C4B63_9g321, guide RNA associated protein, GAP1, Trypanosoma cruzi

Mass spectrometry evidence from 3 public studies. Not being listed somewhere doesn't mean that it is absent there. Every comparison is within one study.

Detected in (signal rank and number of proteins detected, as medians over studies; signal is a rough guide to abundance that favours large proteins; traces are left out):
trypomastigotes  rank 760 of 2300 (1 study)

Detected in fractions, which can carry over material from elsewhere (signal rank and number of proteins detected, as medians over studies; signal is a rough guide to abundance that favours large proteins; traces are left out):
cultured cells, soluble fraction  rank 580 of 2000 (1 study)

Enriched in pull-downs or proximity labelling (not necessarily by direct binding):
tag pull-downs from Trypanosoma cruzi Dm28c epimastigotes expressing GFP-tagged proteins | eIF4E3-GFP pull-down vs GFP alone, nutritional stress | 2.6× (n=3)